## PF3D7_0508700 (Pre-mRNA-processing ATP-dependent RNA helicase PRP5, putative) in Plasmodium falciparum

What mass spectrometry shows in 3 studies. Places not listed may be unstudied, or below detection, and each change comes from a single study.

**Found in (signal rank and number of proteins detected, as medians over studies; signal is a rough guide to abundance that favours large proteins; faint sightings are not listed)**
  gametocytes: #810 of 4300 (1 study)
  cultured cells: #1200 of 3800 (2 studies, 1000 to 1400)
  asexual blood stage (Plasmodium falciparum with Homo sapiens): #2200 of 5900 (1 study)